NCU08568 ADP-ribose pyrophosphatase in Neurospora crassa

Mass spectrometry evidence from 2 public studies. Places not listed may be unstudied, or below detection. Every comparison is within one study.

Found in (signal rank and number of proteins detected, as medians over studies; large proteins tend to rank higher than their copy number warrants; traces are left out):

- cultured cells	rank 910 of 3600 (1 study)
- conidia	rank 1400 of 3600 (1 study)
- mycelium	rank 1700 of 3600 (1 study)